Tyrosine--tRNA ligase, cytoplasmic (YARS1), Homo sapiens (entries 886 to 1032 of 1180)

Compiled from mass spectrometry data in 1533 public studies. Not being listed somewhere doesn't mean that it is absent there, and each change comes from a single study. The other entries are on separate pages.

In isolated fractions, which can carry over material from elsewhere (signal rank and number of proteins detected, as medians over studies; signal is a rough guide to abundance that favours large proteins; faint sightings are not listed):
MM.1S cells, cell surface; rank 360 of 2900 (1 study)
vascular smooth muscle cells, extracellular vesicles; rank 410 of 3900 (1 study)
MDA-MB-468 cells, culture medium; rank 340 of 2400 (1 study)
pancreatic cancer cell lines, culture medium; rank 440 of 4100 (1 study)
foreskin fibroblasts, cytoplasm; rank 530 of 5900 (1 study)
Jurkat cells, extracellular vesicles; rank 450 of 4100 (2 studies, 240 to 660)
P493-6 cells, membranes; rank 360 of 2700 (1 study)
BLaER1 cells, chromatin; rank 490 of 4800 (1 study)
HEK293F cells, cytoplasm; rank 540 of 5700 (1 study)
MDA-MB-231 cells, cytosol; rank 470 of 4200 (1 study)
HEK293 cells, nucleoplasm; rank 440 of 3700 (2 studies, 280 to 600)
pancreatic ductal adenocarcinoma cells, secretome; rank 410 of 3100 (1 study)
lung cancer cell lines, culture medium; rank 490 of 4100 (1 study)
engineered vascular tissue, soluble extract; rank 690 of 8100 (1 study)
KBM-7 cells, chromatin; rank 440 of 3200 (1 study)
fibroblasts, organelles (Homo sapiens with Murine respirovirus); rank 630 of 6700 (1 study)
SHEP21N cells, membranes; rank 440 of 3200 (1 study)
HEK293F cells, sucrose cushion pellet; rank 350 of 2000 (1 study)
colorectal cancer cell lines, culture medium; rank 510 of 4100 (1 study)
brain microvascular endothelial cells, culture medium; rank 330 of 1700 (1 study)
bronchial epithelial cells, mucus; rank 510 of 4000 (1 study)
KG-1a cells, SMA-resistant membranes; rank 420 of 2700 (1 study)
platelets, secretome; rank 360 of 1900 (1 study)
iPSC-derived astrocytes, extracellular vesicles; rank 500 of 3600 (1 study)
MDA-MB-231 cells, sheddome supernatant; rank 380 of 2100 (1 study)
neutrophils, cytosol; rank 330 of 1500 (1 study)
MHCCLM3 cells, extracellular vesicles; rank 320 of 1500 (1 study)
LNCaP cells, extracellular vesicles; rank 520 of 3800 (1 study)
iPSC-derived cardiac fibroblast matrix, decellularized extracellular matrix; rank 650 of 5700 (1 study)
HEK293T cells, extracellular vesicles; rank 420 of 2300 (4 studies, 400 to 570)
HCT116 cells, nucleus; rank 480 of 2900 (2 studies, 420 to 530)
nasal epithelial cells, mucus; rank 560 of 4000 (1 study)
primary NK cells, extracellular vesicles; rank 370 of 1700 (1 study)
cancer-associated myofibroblasts, culture medium; rank 280 of 1000 (1 study)
cancer-associated fibroblasts, culture medium; rank 570 of 4100 (1 study)
DOK cells, migrasomes; rank 430 of 2300 (1 study)
engineered vascular tissue, ECM-enriched extract (guanidine); rank 800 of 7800 (1 study)
iPSC-derived astrocytes, extracellular vesicles (Homo sapiens with JC polyomavirus); rank 540 of 3600 (1 study)
BEAS-2B cells, cytoplasm; rank 560 of 3800 (1 study)
PANC-1 cells, extracellular vesicles; rank 460 of 2500 (1 study)
fibroblasts, nucleus; rank 750 of 6600 (1 study)
HNSCC cell lines, culture medium; rank 510 of 3000 (1 study)
brain white matter, myelin; rank 630 of 4600 (1 study)
MHCC97L cells, extracellular vesicles; rank 360 of 1500 (1 study)
fibroblasts, nucleus (Homo sapiens with Murine respirovirus); rank 770 of 6600 (1 study)
red blood cells, membranes; rank 310 of 1100 (1 study)
IMR-90 cells, soluble fraction; rank 800 of 7100 (1 study)
MIA PaCa-2 cells, culture medium; rank 490 of 2600 (2 studies, 400 to 570)
angular gyrus, sarkosyl-insoluble fraction; rank 860 of 7500 (1 study)
NCCIT cells, membranes; rank 580 of 3400 (1 study)
H522 cells, culture medium; rank 360 of 1300 (1 study)
aorta, heparin cation exchange peak; rank 450 of 1900 (1 study)
16HBE14o- cells, microvesicles; rank 640 of 3800 (1 study)
RKO cells, culture medium; rank 490 of 2200 (1 study)
stomach, ultrafiltrate below 10 kDa; rank 440 of 1700 (1 study)
HEK293 cells, polysome fractions 11-20; rank 510 of 2300 (1 study)
HEK293 cells, mitochondria; rank 640 of 3400 (3 studies, 620 to 1700)
COLO 205 cells, extracellular vesicles; rank 500 of 2100 (1 study)
HIPEC cells, extracellular vesicles (Homo sapiens with Human betaherpesvirus 5); rank 530 of 2300 (1 study)
fetal cortex cerebroids, soluble ECM fraction; rank 590 of 2800 (1 study)
brain, sarkosyl-insoluble fraction; rank 560 of 2500 (1 study)
HCT116 cells, culture medium; rank 560 of 2500 (1 study)
HD-MB03 cells, nucleus; rank 530 of 2200 (1 study)
MDA-MB-231 cells, culture medium; rank 590 of 2700 (3 studies, 130 to 640)
virions (Human betaherpesvirus 5 with Homo sapiens); rank 600 of 2800 (1 study)
kidney organoids, cellular fraction; rank 730 of 4100 (1 study)
fibroblasts, organelles; rank 930 of 6700 (1 study)
fetal cortex cerebroids, insoluble extracellular matrix fraction; rank 570 of 2500 (1 study)
white matter, extracellular vesicles; rank 710 of 3500 (1 study)
NGP cells, plasma membrane; rank 900 of 5500 (1 study)
umbilical vein endothelial cells, mitochondria (Homo sapiens with Acinetobacter baumannii); rank 620 of 2600 (1 study)
virions (Zaire ebolavirus with Homo sapiens); rank 710 of 3300 (1 study)
PANC-1 cells, culture medium; rank 660 of 2800 (1 study)
SW480 cells, extracellular vesicles; rank 560 of 2000 (1 study)
PC-3 cells, extracellular vesicles; rank 760 of 3600 (1 study)
plasma cells, cell surface; rank 750 of 3500 (1 study)
MCF-7 cells, extracellular vesicles; rank 580 of 2100 (1 study)
seminal plasma, extracellular vesicles; rank 600 of 2200 (1 study)
L363 cells, cell surface; rank 690 of 3000 (1 study)
HCT116 cells, membranes; rank 720 of 3100 (2 studies, 530 to 910)
COLO 205 cells, culture medium; rank 620 of 2200 (1 study)
HIPEC cells, extracellular vesicles; rank 630 of 2200 (1 study)
IMR-5 cells, plasma membrane; rank 900 of 4500 (1 study)
blood plasma, depleted of abundant proteins; rank 630 of 2200 (3 studies, 170 to 940)
RPE1 cells, DNA-protein cross-links; rank 630 of 2200 (1 study)
pancreatic stellate cells, culture medium; rank 620 of 2100 (1 study)
metastatic melanoma tissue, extracellular vesicles; rank 1100 of 6000 (1 study)
RPMI 8226 cells, cell surface; rank 820 of 3400 (1 study)
SU-DHL-5 cells, chromatin; rank 850 of 3400 (1 study)
HEK293T cells, mitochondria; rank 780 of 2800 (1 study)
pancreatic cancer cell lines, cell surface; rank 890 of 3600 (1 study)
SH-SY5Y cells, mitochondria; rank 820 of 3000 (1 study)
16HBE14o- cells, microvesicles (Homo sapiens with Mycobacteroides abscessus); rank 1000 of 4500 (1 study)
H1299 cells, nuclear inclusions; rank 910 of 3300 (1 study)
liver, low-speed pellet; rank 950 of 3600 (1 study)
NB-EBC1 cells, plasma membrane; rank 1200 of 5000 (1 study)
kidney organoids, extracellular matrix; rank 970 of 3500 (1 study)
A549 cells, early endosomes (Homo sapiens with Influenza A virus); rank 1400 of 7400 (1 study)
A549 cells, late endosomes (Homo sapiens with Influenza A virus); rank 1400 of 7200 (1 study)
retina, RIPA buffer extract; rank 1100 of 4600 (1 study)
angular gyrus, Sarkosyl-soluble fraction; rank 1100 of 4000 (1 study)
RPE1 cells, chromatin; rank 1200 of 4600 (1 study)
BEAS-2B cells, nucleus; rank 1100 of 3600 (1 study)
NBL-S cells, plasma membrane; rank 1300 of 4800 (1 study)
SK-N-BE(2)-C cells, plasma membrane; rank 1300 of 4900 (1 study)
MDA-MB-231 cells, membranes; rank 1300 of 4300 (1 study)
retina, lysis buffer extract; rank 1300 of 4400 (1 study)
IMR-90 cells, insoluble fraction; rank 1700 of 7300 (1 study)

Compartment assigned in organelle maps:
cytosol; U2OS cells, HFFF2 cells, HEK293 cells, SGBS adipocytes, SGBS preadipocytes, THP-1 cells, iNeurons, HaCaT cells, iPSC-CMs, CFBE41o- cells, A549 cells
cytoplasm; MRC-5 cells, fibroblasts, liver, HCT116 cells

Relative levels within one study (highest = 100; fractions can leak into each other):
haematopoietic and lymphoid cancer cell lines 100, stomach cancer cell lines 59, thyroid cancer cells 58, large intestine cancer cell lines 49, down to biliary tract cancer cell lines 26
PC-3 cells 100, ABC-1 cells 95, RERF-LC-KJ cells 33
HCC1187 cells 100, HCC70 cells 99, HCC1569 cells 98, BT-549 cells 86, down to LCC2 cells 46
hepatic stellate cells 100, liver sinusoidal endothelial cells 95, Kupffer cells 39, hepatocytes 23
Caki-1 cells 100, ECRF24 cells 95, ACHN cells 79, A-498 cells 63, down to Caki-2 cells 47
KOPN-8 cells cell surface 100, BEL-1 cells cell surface 88, BV-173 cells cell surface 77, RS4;11 cells cell surface 72, down to TOM-1 cells cell surface 28
HEL92.1.7 cells 100, PL-21 cells 77, UT-7 cells 74, RS4;11 cells 69, down to ML-2 cells 30
A375 cells 100, RPMI-7951 cells 64, G-361 cells 51, SK-MEL-3 cells 49, down to SH-4 cells 43
COR-L24 cells 100, TT cells 20, SU.86.86 cells 12, KYSE-270 cells 10
Hs 766T cells 100, MIA PaCa-2 cells 82, AsPC-1 cells 70, PL45 cells 48
fractions of trophectoderm stem cells: whole 100, extracellular vesicles 83, nanovesicles 41
HEK293T cells 100, Jurkat cells 72, CAL-33 cells 57, SK-N-AS cells 48
HuH-6 cells 100, HLF cells 94, HLE cells 90, SNU-387 cells 74, down to PH5CH hepatocytes 36
LPS141 cells 100, K562 cells 98, Jurkat cells 51, A431 cells 48, down to NCI-H2030 cells 30
Huh-6 cells 100, HLF cells 94, HLE cells 90, SNU-387 cells 73, down to PH5CH cells 35
GIN28 cells 100, GIN8 cells 64, GIN31 cells 33, astrocytes 31
GIN28 cells membranes 100, GIN8 cells membranes 64, astrocytes membranes 40, GIN31 cells membranes 26
A2780 cells 100, OVSAHO cells 74, KURAMOCHI cells 58, JHOC-5 cells 57, down to SK-OV-3 cells 43
fractions of neural stem cells: cytosol 100, whole 88, nucleus 26
fractions of HEK293T cells: whole 100, microsomes 73, REEP5-positive ER membrane vesicles 47
fractions of MDA-MB-231 cells: small extracellular vesicles 100, blebbisomes 86, motile vesicles 75, large extracellular vesicles 35

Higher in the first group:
LPS (24 h) vs untreated [differentiated polarized monolayers of human ARPE-19 cells]: 1.3x (n=3)
EBV infection (2 days) vs uninfected [primary B cells isolated from human peripheral blood and cultured]: 1.5x (n=3)
EBV infection (4 days) vs uninfected [primary B cells isolated from human peripheral blood and cultured]: 1.6x (n=3)
EBV infection (7 days) vs uninfected [primary B cells isolated from human peripheral blood and cultured]: 1.5x (n=3)
EBV infection (14 days) vs uninfected [primary B cells isolated from human peripheral blood and cultured]: 1.6x (n=3)
EBV infection (28 days) vs uninfected [primary B cells isolated from human peripheral blood and cultured]: 1.7x (n=3)
urban particulate matter (125 µg/mL, 24 h) vs unexposed [cytoplasmic fraction of human BEAS-2B bronchial epithelial cells]: 1.8x (n=3)
triple-negative breast tumor vs matched adjacent non-tumor tissue [surgically resected breast tissue from patients with triple-negative breast cancer]: 1.9x (n=9)
RS-35d (20 µM, 24 h) vs DMSO vehicle [human BxPC-3 pancreatic ductal adenocarcinoma cells]: 1.6x (n=3)
SARS-CoV-2 infection (24 h) vs mock [human Calu-3 cells]: 2.1x (n=3)
48 h after BCR stimulation vs before stimulation [primary chronic lymphocytic leukemia B cells from peripheral blood of patients, cultured ex vivo]: 2.3x (n=6)
96 h after BCR stimulation vs before stimulation [primary chronic lymphocytic leukemia B cells from peripheral blood of patients, cultured ex vivo]: 2.9x (n=6)
primary colorectal cancer tumour vs normal colon tissue [formalin-fixed paraffin-embedded tissue from colorectal cancer patients]: 1.8x (n=16)
colorectal adenocarcinoma vs matched benign colonic mucosa [colorectal adenocarcinoma tissue of colorectal cancer patients vs colonic mucosa of colorectal cancer patients]: 2x (n=15)
auxin-induced UPF1 depletion (24 h) vs DMSO [human HCT116 cells with auxin-inducible degron-tagged UPF1]: 1.6x (n=4)
GTPBP8 knockout vs wild type [mitochondria isolated from human HEK293 cells]: 1.9x (n=3)